Title: ARCN1 (Coatomer subunit delta), Chlorocebus sabaeus

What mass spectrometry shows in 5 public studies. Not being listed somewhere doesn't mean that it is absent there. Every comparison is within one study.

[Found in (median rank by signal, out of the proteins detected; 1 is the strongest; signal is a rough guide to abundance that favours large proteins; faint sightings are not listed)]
- COS-7 cells: #580 of 7900 (1 study)
- Vero E6 cells (Chlorocebus sabaeus with Severe acute respiratory syndrome coronavirus 2): #710 of 4300 (4 studies, 510 to 2900)
- Vero E6 cells: #1600 of 5100 (2 studies, 430 to 2900)